Caenorhabditis elegans Malate dehydrogenase (CELE_F36A2.3)

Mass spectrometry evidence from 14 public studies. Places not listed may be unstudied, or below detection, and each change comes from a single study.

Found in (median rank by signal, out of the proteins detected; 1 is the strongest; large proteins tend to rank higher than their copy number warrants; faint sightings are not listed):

- whole body; no. 2000 of 5100 (3 studies, 1400 to 3000)
- whole animal; no. 2000 of 4700 (4 studies, 1100 to 4000)
- young adult; no. 2400 of 5400 (1 study)
- whole organism; no. 2500 of 4500 (5 studies, 2200 to 3100)

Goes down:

- whole L1 larvae of Caenorhabditis elegans (wild type N2); UV-B (60 mJ/cm2, 6 h) vs mock treatment: 6.3× (n=5)
- whole L1 larvae of Caenorhabditis elegans lin-52(n771) mutants; UV-B (60 mJ/cm2, 6 h) vs mock treatment: 8.3× (n=5)
- whole adult Caenorhabditis elegans worms fed E. coli HT115; ncl-1 RNAi vs control RNAi at adult day 2: 2.6× (n=5)
- whole adult Caenorhabditis elegans worms fed E. coli HT115; adult day 12 vs adult day 2, both control RNAi: 2.6× (n=5)
- 1-day-old adult Caenorhabditis elegans wild-type worms; cisplatin (300 ug/ml, 6 h) vs untreated: 1.3× (n=4)
- 1-day-old adult Caenorhabditis elegans sek-1 mutant worms; cisplatin (300 ug/ml, 6 h) vs untreated, in sek-1 mutants: 1.4× (n=4)